Title: Proteome of NAA35 knockout versus wild-type human HAP1 cells

NAA35 is the large auxiliary subunit of NatC and anchors the catalytic subunit NAA30 to the ribosome. NatC acetylates the N-termini of proteins that begin with methionine followed by a hydrophobic residue. Whole-cell proteomes of a HAP1 line lacking NAA35 and of wild-type HAP1 cells were compared by label-free shotgun mass spectrometry.

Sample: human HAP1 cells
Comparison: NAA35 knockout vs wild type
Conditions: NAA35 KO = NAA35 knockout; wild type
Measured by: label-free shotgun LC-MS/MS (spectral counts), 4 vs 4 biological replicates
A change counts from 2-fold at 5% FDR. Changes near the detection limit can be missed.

Of 4696 proteins tested, 56 were higher and 47 lower in “NAA35 KO” than in “wild type”.

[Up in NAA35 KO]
KRT8/KRT7 (Keratin, type II cytoskeletal 8) [P05787]: 41x, 4/4 agree, q=1e-05; FLNC (Filamin-C) [Q14315]: 20x, 4/4 agree, q=0.0002; NQO1 (NAD(P)H dehydrogenase [quinone] 1) [P15559]: 17x, 4/4 agree, q=0.0003; SQSTM1 (Sequestosome-1) [Q13501]: 14x, 4/4 agree, q=0.001; KRT18/KRT35 (Keratin, type I cytoskeletal 18) [P05783]: 13x, 4/4 agree, q=1e-05; NACC2/NACC1 (Nucleus accumbens-associated protein 2) [Q96BF6]: 11x, 4/4 agree, q=0.003; ANKHD1 (Ankyrin repeat and KH domain-containing protein 1) [Q8IWZ3]: 9x, 4/4 agree, q=0.01; OCIAD2 (OCIA domain-containing protein 2) [Q56VL3]: 8.1x, 4/4 agree, q=0.02; PCK1/PCK2 (Phosphoenolpyruvate carboxykinase, cytosolic [GTP]) [P35558]: 7x, 4/4 agree, q=0.0006; EFHD2 (EF-hand domain-containing protein D2) [Q96C19]: 6.7x, 4/4 agree, q=0.02; PLEKHA5 (Pleckstrin homology domain-containing family A member 5) [Q9HAU0]: 6.6x, 4/4 agree, q=0.04; ZFPL1 (Zinc finger protein-like 1) [O95159]: 6.6x, 4/4 agree, q=0.04.
KIF1C/KIF1A (Kinesin-like protein KIF1C) [O43896]: 6.5x, 4/4 agree, q=0.02; DNASE2 (Deoxyribonuclease-2-alpha) [O00115]: 6.4x, 4/4 agree, q=0.05; PRCP (Lysosomal Pro-X carboxypeptidase) [P42785]: 4.7x, 4/4 agree, q=0.03; LEMD3 (Inner nuclear membrane protein Man1) [Q9Y2U8]: 4.7x, 4/4 agree, q=0.03; LUZP1 (Leucine zipper protein 1) [Q86V48]: 4.6x, 4/4 agree, q=0.04; PML (Protein PML) [P29590]: 4.6x, 4/4 agree, q=0.03; CPVL (Probable serine carboxypeptidase CPVL) [Q9H3G5]: 4.5x, 4/4 agree, q=0.009; MCAM (Cell surface glycoprotein MUC18) [P43121]: 4.4x, 4/4 agree, q=0.02; DYSF/MYOF (Dysferlin) [O75923]: 4.3x, 4/4 agree, q=0.004; NFKB2 (Nuclear factor NF-kappa-B p100 subunit) [Q00653]: 4x, 4/4 agree, q=0.04; GPD2 (Glycerol-3-phosphate dehydrogenase, mitochondrial) [P43304]: 3.9x, 4/4 agree, q=0.02; ARID3B (AT-rich interactive domain-containing protein 3B) [Q8IVW6]: 3.7x, 4/4 agree, q=0.01.
HSDL1 (Inactive hydroxysteroid dehydrogenase-like protein 1) [Q3SXM5]: 3.7x, 4/4 agree, q=0.04; LAMB1 (Laminin subunit beta-1) [P07942]: 3.6x, 4/4 agree, q=0.01; GCDH (Glutaryl-CoA dehydrogenase, mitochondrial) [Q92947]: 3.5x, 4/4 agree, q=0.04; NCAPG2 (Condensin-2 complex subunit G2) [Q86XI2]: 3.4x, 4/4 agree, q=0.04; PLIN3 (Perilipin-3) [O60664]: 3.4x, 4/4 agree, q=0.04; GOLGA2 (Golgin subfamily A member 2) [Q08379]: 3.1x, 4/4 agree, q=0.04; MOV10 (Helicase MOV-10) [Q9HCE1]: 3.1x, 4/4 agree, q=0.01; TJP2 (Tight junction protein 2) [Q9UDY2]: 2.9x, 4/4 agree, q=0.04; TP53BP1 (TP53-binding protein 1) [Q12888]: 2.9x, 4/4 agree, q=0.01; PLOD1 (Procollagen-lysine,2-oxoglutarate 5-dioxygenase 1) [Q02809]: 2.8x, 4/4 agree, q=0.03; MYO1C (Unconventional myosin-Ic) [O00159]: 2.8x, 4/4 agree, q=0.04; LIMA1 (LIM domain and actin-binding protein 1) [Q9UHB6]: 2.7x, 4/4 agree, q=0.03.
SCFD1 (Sec1 family domain-containing protein 1) [Q8WVM8]: 2.6x, 4/4 agree, q=0.04; IGF2R (Cation-independent mannose-6-phosphate receptor) [P11717]: 2.5x, 4/4 agree, q=0.03; MOGS (Mannosyl-oligosaccharide glucosidase) [Q13724]: 2.4x, 4/4 agree, q=0.02; DHCR24 (Delta(24)-sterol reductase) [Q15392]: 2.3x, 4/4 agree, q=0.04; USP9X (Ubiquitin carboxyl-terminal hydrolase 9X) [Q93008]: 2.2x, 4/4 agree, q=0.006; AP2A1 (AP-2 complex subunit alpha-1) [O95782]: 2.2x, 4/4 agree, q=0.04; DBN1 (Drebrin) [Q16643]: 2.1x, 4/4 agree, q=0.02; KTN1 (Kinectin) [Q86UP2]: 2x, 4/4 agree, q=0.02.

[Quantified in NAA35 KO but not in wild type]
AKR1C1 (Aldo-keto reductase family 1 member C1) [Q04828]: 4/4 replicates; APOE (Apolipoprotein E) [P02649]: 4/4 replicates; NEFM/INA (Neurofilament medium polypeptide) [P07197]: 4/4 replicates; LIN28A (Protein lin-28 homolog A) [Q9H9Z2]: 4/4 replicates; PKP2 (Plakophilin-2) [Q99959]: 4/4 replicates; TP53 (Cellular tumor antigen p53) [P04637]: 4/4 replicates; PALM3 (Paralemmin-3) [A6NDB9]: 4/4 replicates; CTSV (Cathepsin L2) [O60911]: 4/4 replicates; HCLS1 (Hematopoietic lineage cell-specific protein) [P14317]: 4/4 replicates; CNPY3 (Protein canopy homolog 3) [Q9BT09]: 4/4 replicates; LIMCH1 (LIM and calponin homology domains-containing protein 1) [Q9UPQ0]: 4/4 replicates; ATF7IP (Activating transcription factor 7-interacting protein 1) [Q6VMQ6]: 4/4 replicates.

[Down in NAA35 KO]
AGL (Glycogen debranching enzyme) [P35573]: 19x, 4/4 agree, q=0.0002; GK/GK3 (Glycerol kinase) [P32189]: 8.3x, 4/4 agree, q=0.009; SCML2 (Sex comb on midleg-like protein 2) [Q9UQR0]: 7.6x, 4/4 agree, q=0.02; CIT (Citron Rho-interacting kinase) [O14578]: 7.6x, 4/4 agree, q=0.03; RB1 (Retinoblastoma-associated protein) [P06400]: 7.5x, 4/4 agree, q=0.02; PYGB (Glycogen phosphorylase, brain form) [P11216]: 7.1x, 4/4 agree, q=0.0009; FLAD1 (FAD synthase) [Q8NFF5]: 6.9x, 4/4 agree, q=0.04; IQGAP3 (Ras GTPase-activating-like protein IQGAP3) [Q86VI3]: 5.6x, 4/4 agree, q=0.04; CAPNS1 (Calpain small subunit 1) [P04632]: 5.6x, 4/4 agree, q=0.01; SORD (Sorbitol dehydrogenase) [Q00796]: 5.5x, 4/4 agree, q=0.04; EEA1 (Early endosome antigen 1) [Q15075]: 5.4x, 4/4 agree, q=0.04; PTBP2 (Polypyrimidine tract-binding protein 2) [Q9UKA9]: 5.3x, 4/4 agree, q=0.006; PDCL3 (Phosducin-like protein 3) [Q9H2J4]: 5.1x, 4/4 agree, q=0.02; PMVK (Phosphomevalonate kinase) [Q15126]: 5.1x, 4/4 agree, q=0.02; DPYSL5 (Dihydropyrimidinase-related protein 5) [Q9BPU6]: 4.8x, 4/4 agree, q=0.01; DIS3 (Exosome complex exonuclease RRP44) [Q9Y2L1]: 4.7x, 4/4 agree, q=0.03; UGP2 (UTP--glucose-1-phosphate uridylyltransferase) [Q16851]: 4.6x, 4/4 agree, q=0.006; MMUT (Methylmalonyl-CoA mutase, mitochondrial) [P22033]: 4.4x, 4/4 agree, q=0.04; SAMHD1 (Deoxynucleoside triphosphate triphosphohydrolase SAMHD1) [Q9Y3Z3]: 4x, 4/4 agree, q=0.02; GATAD2B (Transcriptional repressor p66-beta) [Q8WXI9]: 4x, 4/4 agree, q=0.04; SLC38A5 (Sodium-coupled neutral amino acid transporter 5) [Q8WUX1]: 3.9x, 4/4 agree, q=0.04; ADK (Adenosine kinase) [P55263]: 3.5x, 4/4 agree, q=0.04.
ZFR (Zinc finger RNA-binding protein) [Q96KR1]: 3.1x, 4/4 agree, q=0.02; ATAD2 (ATPase family AAA domain-containing protein 2) [Q6PL18]: 3.1x, 4/4 agree, q=0.05; EPPK1 (Epiplakin) [P58107]: 3x, 4/4 agree, q=0.0002; POLD1 (DNA polymerase delta catalytic subunit) [P28340]: 2.9x, 4/4 agree, q=0.03; BIRC6 (Dual E2 ubiquitin-conjugating enzyme/E3 ubiquitin-protein ligase BIRC6) [Q9NR09]: 2.9x, 4/4 agree, q=0.05; LTA4H (Leukotriene A-4 hydrolase) [P09960]: 2.8x, 4/4 agree, q=0.04; H2BK1/H2BC12/H2BC12L/… (Histone H2B type 2-K1) [A0A2R8Y619]: 2.8x, 4/4 agree, q=0.0006; RPS12 (Small ribosomal subunit protein eS12) [P25398]: 2.7x, 4/4 agree, q=0.03; PYCR1 (Pyrroline-5-carboxylate reductase 1, mitochondrial) [P32322]: 2.7x, 4/4 agree, q=0.02; MACROH2A1 (Core histone macro-H2A.1) [O75367]: 2.6x, 4/4 agree, q=0.01; HK2 (Hexokinase-2) [P52789]: 2.5x, 4/4 agree, q=0.03; TRIM25 (E3 ubiquitin/ISG15 ligase TRIM25) [Q14258]: 2.5x, 4/4 agree, q=0.04; PLEC (Plectin) [Q15149]: 2.4x, 4/4 agree, q=0.0002; HADH (Hydroxyacyl-coenzyme A dehydrogenase, mitochondrial) [Q16836]: 2.3x, 4/4 agree, q=0.02; TBCD (Tubulin-specific chaperone D) [Q9BTW9]: 2.2x, 4/4 agree, q=0.03; LDHA/LDHAL6A (L-lactate dehydrogenase A chain) [P00338]: 2.2x, 4/4 agree, q=0.004; WARS1 (Tryptophan--tRNA ligase, cytoplasmic) [P23381]: 2.2x, 4/4 agree, q=0.02.

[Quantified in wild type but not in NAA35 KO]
ACTL8 (Actin-like protein 8) [Q9H568]: 4/4 replicates; ANK2 (Ankyrin-2) [Q01484]: 4/4 replicates; COMTD1 (Catechol O-methyltransferase domain-containing protein 1) [Q86VU5]: 4/4 replicates; ALDH1A2 (Retinal dehydrogenase 2) [O94788]: 4/4 replicates; IFI16/PYHIN1 (Gamma-interferon-inducible protein 16) [Q16666]: 4/4 replicates; ATAD1 (Outer mitochondrial transmembrane helix translocase) [Q8NBU5]: 4/4 replicates; CD70 (CD70 antigen) [P32970]: 4/4 replicates; RRM2 (Ribonucleoside-diphosphate reductase subunit M2) [P31350]: 4/4 replicates.

Glycogen metabolism enzymes fall markedly: AGL drops about 19-fold, and glycogen phosphorylase PYGB and UGP2 also decrease. DIS3, a putative NatC substrate with a Met-Leu start, and CAPNS1 are lower as well. The increases include keratins 8 and 18, the stress-response proteins NQO1 and sequestosome-1, and lysosomal hydrolases such as DNASE2, PRCP and cathepsin L2; the knockout is a single clone compared with one wild-type line.